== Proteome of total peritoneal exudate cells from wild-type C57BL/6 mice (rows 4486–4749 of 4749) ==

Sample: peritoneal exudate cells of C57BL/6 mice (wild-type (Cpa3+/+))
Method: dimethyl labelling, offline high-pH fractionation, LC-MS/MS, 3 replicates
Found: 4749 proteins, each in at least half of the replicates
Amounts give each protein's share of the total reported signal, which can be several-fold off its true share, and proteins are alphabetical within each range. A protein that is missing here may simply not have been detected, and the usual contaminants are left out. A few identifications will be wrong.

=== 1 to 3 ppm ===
5031439G07Rik (Uncharacterized protein KIAA0930 homolog)
Abl1 (Tyrosine-protein kinase ABL1)
Acsf3 (Malonate--CoA ligase ACSF3, mitochondrial)
Adcy7 (Adenylate cyclase type 7)
Akt2 (RAC-beta serine/threonine-protein kinase)
Anapc5 (Anaphase-promoting complex subunit 5)
Arhgap26 (Rho GTPase-activating protein 26)
Arhgef12 (Rho guanine nucleotide exchange factor 12)
Arid3a (AT-rich interactive domain-containing protein 3A)
Arl11 (ADP-ribosylation factor-like protein 11)
Atl2 (Atlastin-2)
Bicra (BRD4-interacting chromatin-remodeling complex-associated protein)
Cars2 (Probable cysteine--tRNA ligase, mitochondrial)
Ccdc167 (Coiled-coil domain-containing protein 167)
Ccdc186 (Coiled-coil domain-containing protein 186)
Cd209b (CD209 antigen-like protein B)
Cdkal1 (Threonylcarbamoyladenosine tRNA methylthiotransferase)
COA4 (Cytochrome c oxidase assembly factor 4 homolog, mitochondrial)
Cog2 (Conserved oligomeric Golgi complex subunit 2)
Col6a3 (Collagen, type VI, alpha 3)
Cpm (Carboxypeptidase M)
Custos (Protein CUSTOS)
Cyth3 (Cytohesin-3)
Dcaf1 (DDB1- and CUL4-associated factor 1)
Dcaf5 (DDB1- and CUL4-associated factor 5)
Dcakd (Dephospho-CoA kinase domain-containing protein)
Ddx50 (ATP-dependent RNA helicase DDX50)
Dennd1a (DENN domain-containing protein 1A)
Dennd1c (DENN domain-containing protein 1C)
Derl1 (Derlin-1)
Dgka (Diacylglycerol kinase alpha)
Dhx8 (ATP-dependent RNA helicase DHX8)
Dph7 (Diphthine methyltransferase)
Dut (Deoxyuridine 5'-triphosphate nucleotidohydrolase)
Ears2 (Nondiscriminating glutamyl-tRNA synthetase EARS2, mitochondrial)
Ebf1 (Transcription factor COE1)
Elp4 (Elongator complex protein 4)
Emsy (BRCA2-interacting transcriptional repressor EMSY)
Fam177a1 (Protein FAM177A1)
Fbxo28 (F-box only protein 28)
Fgfr1 (Fibroblast growth factor receptor 1)
Fyttd1 (UAP56-interacting factor)
Gimap6 (GTPase IMAP family member 6)
Glmn (Glomulin)
Gnai1 (Guanine nucleotide-binding protein G(i) subunit alpha-1)
Gpr89 (Golgi pH regulator)
Gramd1b (Protein Aster-B)
Gstz1 (Maleylacetoacetate isomerase)
Gtf3c5 (General transcription factor 3C polypeptide 5)
Hacl1 (2-hydroxyacyl-CoA lyase 1)
Homer3 (Homer protein homolog 3)
Hpgds (Hematopoietic prostaglandin D synthase)
Hpse (Heparanase)
Hs2st1 (Heparan sulfate 2-O-sulfotransferase 1)
Hscb (Iron-sulfur cluster co-chaperone protein HscB)
Ids (Iduronate 2-sulfatase)
Ighg2b (Immunoglobulin heavy constant gamma 2B)
Il1rap (Interleukin-1 receptor accessory protein)
Itpkb (Kinase)
Itprip (Inositol 1,4,5-trisphosphate receptor-interacting protein)
Kat6a (Histone acetyltransferase KAT6A)
Kif21b (Kinesin-like protein KIF21B)
Kif3a (Kinesin-like protein KIF3A)
Ksr1 (Kinase suppressor of Ras 1)
Lonp2 (Lon protease homolog 2, peroxisomal)
Lrrc20 (Leucine-rich repeat-containing protein 20)
Lsm14b (Protein LSM14 homolog B)
Lss (Lanosterol synthase)
Maip1 (m-AAA protease-interacting protein 1, mitochondrial)
Map3k2 (Mitogen-activated protein kinase kinase kinase 2)
Map3k3 (Mitogen-activated protein kinase kinase kinase 3)
Mea1 (Male-enhanced antigen 1)
Mfge8 (Lactadherin)
Mgmt (Methylated-DNA--protein-cysteine methyltransferase)
Mknk1 (MAP kinase-interacting serine/threonine-protein kinase 1)
Morf4l2 (Mortality factor 4-like protein 2)
Mrgprb1 (Mas-related G-protein coupled receptor member B1)
Mroh1 (Maestro heat-like repeat-containing protein family member 1)
Mrpl20 (Large ribosomal subunit protein bL20m)
Mtmr12 (Myotubularin-related protein 12)
Mvd (Diphosphomevalonate decarboxylase)
N4bp2 (NEDD4-binding protein 2-like 2)
Ndufaf7 (Protein arginine methyltransferase NDUFAF7, mitochondrial)
Neil1 (Endonuclease 8-like 1)
Nfkbie (NF-kappa-B inhibitor epsilon)
Nid1 (Nidogen-1)
Nsa2 (Ribosome biogenesis protein NSA2 homolog)
Nsmce2 (E3 SUMO-protein ligase NSE2)
Ntpcr (Cancer-related nucleoside-triphosphatase homolog)
Osbpl7 (Oxysterol-binding protein)
Otulinl (Inactive ubiquitin thioesterase OTULINL)
Pcbd1 (Pterin-4-alpha-carbinolamine dehydratase)
Pcyox1l (Prenylcysteine oxidase 1-like)
Pgghg (Protein-glucosylgalactosylhydroxylysine glucosidase)
Phf14 (PHD finger protein 14)
Phkb (Phosphorylase b kinase regulatory subunit beta)
Pigu (GPI-anchor transamidase component PIGU)
Pitpnm1 (Membrane-associated phosphatidylinositol transfer protein 1)
Polr1d (DNA-directed RNA polymerases I and III subunit RPAC2)
Ppp1r14b (Protein phosphatase 1 regulatory subunit 14B)
Prcc (Papillary Renal Cell carcinoma (Translocation-associated))
Ptpmt1 (Phosphatidylglycerophosphatase and protein-tyrosine phosphatase 1)
Rapgef2 (Rap guanine nucleotide exchange factor 2)
Rbm4b/Rbm4 (RNA-binding protein 4B)
Rbp1 (Retinol-binding protein 1)
Rbsn (Rabenosyn-5)
Resf1 (Retroelement silencing factor 1)
Rhbdf2 (Inactive rhomboid protein 2)
Rin2 (Ras and Rab interactor 2)
Ripor1 (Rho family-interacting cell polarization regulator 1)
Rit1 (GTP-binding protein Rit1)
Rnase6 (Ribonuclease K6)
Rnf169 (E3 ubiquitin-protein ligase RNF169)
Rnf25 (E3 ubiquitin-protein ligase RNF25)
Rtf2 (Replication termination factor 2)
Rubcn (Run domain Beclin-1-interacting and cysteine-rich domain-containing protein)
Rubcnl (Protein associated with UVRAG as autophagy enhancer)
Rufy3 (Protein RUFY3)
Rybp (RING1 and YY1-binding protein)
Saraf (Store-operated calcium entry-associated regulatory factor)
Sccpdh (Saccharopine dehydrogenase-like oxidoreductase)
Scrib (Protein scribble homolog)
Scrn3 (Secernin-3)
Sdc4 (Syndecan-4)
Sdsl (Serine dehydratase-like)
Serpinb6b (Serine (or cysteine) peptidase inhibitor, clade B, member 6b)
Shpk (Sedoheptulokinase)
Slc25a19 (Mitochondrial thiamine pyrophosphate carrier)
Slfn5 (Schlafen family member 5)
Smg8 (Nonsense-mediated mRNA decay factor SMG8)
Sos1/Sos2 (Son of sevenless homolog 1)
Spryd7 (SPRY domain-containing protein 7)
Srek1 (Splicing regulatory glutamine/lysine-rich protein 1)
Srpk2 (SRSF protein kinase 2)
Stx11 (Syntaxin-11)
Stx18 (Syntaxin-18)
Tbc1d23 (TBC1 domain family member 23)
Tfdp1 (Transcription factor Dp-1)
Tgfbr2 (TGF-beta receptor type-2)
Tjp1 (Tight junction protein 1)
Tlr7 (Toll-like receptor 7)
Tmem126a (Transmembrane protein 126A)
Tmem87a (Transmembrane protein 87A)
Top2a (DNA topoisomerase 2-alpha)
Traf5 (TNF receptor-associated factor 5)
Trappc13 (Trafficking protein particle complex subunit 13)
Trim56 (E3 ubiquitin-protein ligase TRIM56)
Trmt1 (tRNA (guanine(26)-N(2))-dimethyltransferase)
Trmt61a (tRNA (adenine(58)-N(1))-methyltransferase catalytic subunit TRMT61A)
Ubr5 (E3 ubiquitin-protein ligase UBR5)
Uhrf2 (E3 ubiquitin-protein ligase UHRF2)
Uros (Uroporphyrinogen-III synthase)
Utp4 (U3 small nucleolar RNA-associated protein 4 homolog)
Uxs1 (UDP-glucuronic acid decarboxylase 1)
Wfs1 (Wolframin)
Ythdc1 (YTH domain-containing protein 1)
Zbtb11 (Zinc finger and BTB domain-containing protein 11)
Zfand2b (AN1-type zinc finger protein 2B)
Zfyve26 (Zinc finger FYVE domain-containing protein 26)
Zgpat (Zinc finger CCCH-type with G patch domain-containing protein)
Zmiz1 (Zinc finger MIZ domain-containing protein 1)

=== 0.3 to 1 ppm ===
Abca3 (Phospholipid-transporting ATPase ABCA3)
Acot7 (Cytosolic acyl coenzyme A thioester hydrolase)
Actr3b (Actin-related protein 3B)
Adck5 (Uncharacterized aarF domain-containing protein kinase 5)
Ahsa2 (Activator of 90 kDa heat shock protein ATPase homolog 2)
Ankrd54 (Ankyrin repeat domain-containing protein 54)
Aplf (Aprataxin and PNK-like factor)
Arfip2 (Arfaptin-2)
Arfrp1 (ADP-ribosylation factor-related protein 1)
Arhgef10l (Rho guanine nucleotide exchange factor 10-like protein)
Arrdc1 (Arrestin domain-containing protein 1)
Atp9b (Probable phospholipid-transporting ATPase IIB)
Atpaf1 (ATP synthase mitochondrial F1 complex assembly factor 1)
Atxn1l (Ataxin-1-like)
Bcl7c (B-cell CLL/lymphoma 7 protein family member C)
Bcl9l (B-cell CLL/lymphoma 9-like protein)
Brap (BRCA1-associated protein)
C1galt1 (Glycoprotein-N-acetylgalactosamine 3-beta-galactosyltransferase 1)
Card6 (Caspase recruitment domain family, member 6)
Cdt1 (DNA replication factor Cdt1)
Cep41 (Centrosomal protein of 41 kDa)
Cerk (Ceramide kinase)
Cfap54 (Cilia- and flagella-associated protein 54)
Cnot4 (CCR4-NOT transcription complex subunit 4)
Crip2 (Cysteine-rich protein 2)
Ddc (Aromatic-L-amino-acid decarboxylase)
Dennd5b (DENN domain-containing protein 5B)
Dipk1a (Divergent protein kinase domain 1A)
Dph1 (2-(3-amino-3-carboxypropyl)histidine synthase subunit 1)
Ednra (Endothelin-1 receptor)
Eef1akmt1 (EEF1A lysine methyltransferase 1)
Eif2ak4 (eIF-2-alpha kinase GCN2)
Ell (RNA polymerase II elongation factor ELL)
Ercc3 (General transcription and DNA repair factor IIH helicase/translocase subunit XPB)
Fahd2a (Oxaloacetate tautomerase Fahd2a, mitochondrial)
Fam241a (Uncharacterized protein FAM241A)
Fut11 (GDP-fucose protein O-fucosyltransferase 4)
Gpcpd1 (Glycerophosphocholine phosphodiesterase GPCPD1)
Gtf2h1 (General transcription factor IIH subunit 1)
Hps6 (BLOC-2 complex member HPS6)
Il6st (Interleukin-6 receptor subunit beta)
Ino80 (Chromatin-remodeling ATPase INO80)
Itgb3 (Integrin beta-3)
Kin (DNA/RNA-binding protein KIN17)
Klf2 (Krueppel-like factor 2)
Kmt2c (Histone-lysine N-methyltransferase 2C)
Kmt5c (Histone-lysine N-methyltransferase KMT5C)
Knop1 (Lysine-rich nucleolar protein 1)
Krit1 (Krev interaction trapped protein 1)
Kti12 (Protein KTI12 homolog)
Ltv1 (Protein LTV1 homolog)
Med22 (Mediator of RNA polymerase II transcription subunit 22)
Med25 (Mediator of RNA polymerase II transcription subunit 25)
Mllt6 (Myeloid/lymphoid or mixed-lineage leukemia; translocated to, 6)
Mlph (Melanophilin)
Nckap1 (Nck-associated protein 1)
Nfx1 (Transcriptional repressor NF-X1)
Nfxl1 (Nuclear transcription factor, X-box binding-like 1)
Nr2c2 (Nuclear receptor subfamily 2 group C member 2)
Ntan1 (Protein N-terminal asparagine amidohydrolase)
Nudt15 (Nucleotide triphosphate diphosphatase NUDT15)
Nxn (Nucleoredoxin)
Ogg1 (N-glycosylase/DNA lyase)
Pagr1a (PAXIP1-associated glutamate-rich protein 1A)
Phkg2 (Phosphorylase b kinase gamma catalytic chain, liver/testis isoform)
Plekhg3 (Pleckstrin homology domain-containing family G member 3)
Rabgap1l (Rab GTPase-activating protein 1-like)
Ralbp1 (RalA-binding protein 1)
Rb1 (Retinoblastoma-associated protein)
Rbmx2 (RNA-binding motif protein, X-linked 2)
Recql5 (ATP-dependent DNA helicase Q5)
Reln (Reelin)
Rgs3 (Regulator of G-protein signaling 3)
Rmc1 (Regulator of MON1-CCZ1 complex)
Rpp40 (Ribonuclease P protein subunit p40)
Rtp2 (Receptor-transporting protein 2)
Sdf2 (Stromal cell-derived factor 2)
Septin8 (Septin-8)
Slc18a2 (Synaptic vesicular amine transporter)
Slc30a5 (Proton-coupled zinc antiporter SLC30A5)
Soat2 (Sterol O-acyltransferase 2)
Sp4 (Transcription factor Sp4)
Spout1 (28S rRNA (uridine-N(3))-methyltransferase)
Taf1 (Transcription initiation factor TFIID subunit 1)
Tia1 (Cytotoxic granule associated RNA binding protein TIA1)
Tjp2 (Tight junction protein 2)
Tmcc3 (Transmembrane and coiled-coil domain protein 3)
Trim30a (Tripartite motif-containing protein 30A)
Tsc22d2 (TSC22 domain family protein 2)
Tsen2 (tRNA-splicing endonuclease subunit Sen2)
Tuba8 (Tubulin alpha-8 chain)
Tut1 (Speckle targeted PIP5K1A-regulated poly(A) polymerase)
Twsg1 (Twisted gastrulation protein homolog 1)
Wdr76 (WD repeat-containing protein 76)
Yju2 (Splicing factor YJU2)
Zbtb1 (Zinc finger and BTB domain-containing protein 1)
Zfyve16 (Zinc finger FYVE domain-containing protein 16)
Znf106 (Zinc finger protein 106)

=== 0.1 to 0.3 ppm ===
Abcb11 (Bile salt export pump)
Bcr (Breakpoint cluster region protein)
Hcfc2 (Host cell factor 2)
Hells (Lymphocyte-specific helicase)
Pik3r6 (Phosphoinositide 3-kinase regulatory subunit 6)